STRA6 (Receptor for retinol uptake STRA6), Bos taurus [Q0V8E7]

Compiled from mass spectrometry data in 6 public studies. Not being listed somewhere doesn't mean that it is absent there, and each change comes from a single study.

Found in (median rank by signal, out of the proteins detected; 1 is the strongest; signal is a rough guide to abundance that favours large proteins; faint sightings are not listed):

cumulus cells: #50 of 2100 (1 study)
8-12 cell embryo: #460 of 1600 (1 study)
4-6 cell embryo: #520 of 1600 (1 study)
embryo: #550 of 1700 (1 study)
kidney: #1100 of 5200 (1 study)
oocytes: #390 of 560 (1 study)
blastocyst: #920 of 2000 (1 study)
granulosa cells: #2500 of 4100 (1 study)